== VTA1 Vesicle trafficking 1, Equus caballus ==

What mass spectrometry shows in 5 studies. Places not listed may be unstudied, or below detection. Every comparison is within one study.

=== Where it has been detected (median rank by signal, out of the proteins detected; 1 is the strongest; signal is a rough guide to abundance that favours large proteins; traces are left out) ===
- endometrium; no. 860 of 2000 (1 study)
- right atrium; no. 1400 of 4800 (1 study)
- left atrium; no. 1500 of 4500 (1 study)
- myofibroblasts; no. 1300 of 3200 (1 study)
- right ventricle; no. 1600 of 4600 (1 study)
- left ventricle; no. 1600 of 4500 (1 study)
- articular cartilage; no. 1400 of 3000 (1 study)
- superficial digital flexor tendon; no. 1800 of 4600 (1 study)
- deep digital flexor tendon; no. 1800 of 3900 (1 study)
- common digital extensor tendon; no. 1900 of 3800 (1 study)